## CHLRE_11g476050v5 – AAA+ ATPase domain-containing protein, Chlamydomonas reinhardtii

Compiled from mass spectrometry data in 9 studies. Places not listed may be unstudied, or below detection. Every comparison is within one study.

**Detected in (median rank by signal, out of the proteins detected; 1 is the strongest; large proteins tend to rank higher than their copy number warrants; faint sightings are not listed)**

- cultured cells	#1200 of 4000 (6 studies, 530 to 3900)

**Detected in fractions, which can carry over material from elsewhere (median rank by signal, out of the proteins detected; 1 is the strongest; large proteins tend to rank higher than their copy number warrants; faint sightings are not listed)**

- cilia	#22 of 1100 (1 study)
- cultured cells, cilia	#83 of 820 (1 study)
- cultured cells, extracellular vesicles	#380 of 1400 (1 study)